== polyribonucleotide nucleotidyltransferase (BE0003N10.1) in Caenorhabditis elegans ==

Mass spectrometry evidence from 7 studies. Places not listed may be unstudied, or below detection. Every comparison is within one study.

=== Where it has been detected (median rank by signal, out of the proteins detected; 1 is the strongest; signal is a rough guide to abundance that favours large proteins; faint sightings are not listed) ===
- young adult | rank 2300 of 5200 (2 studies, 2100 to 2600)
- whole animal | rank 3100 of 6000 (1 study)
- whole organism | rank 2800 of 4800 (2 studies)

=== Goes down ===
- soluble fraction of lysate from non-synchronized hsp-17 deletion Caenorhabditis elegans heated at 37 °C; added Sip1 vs no added chaperone: 2x (n=4)
- whole adult Caenorhabditis elegans worms fed E. coli HT115; adult day 12 vs adult day 2, both control RNAi: 3x (n=5)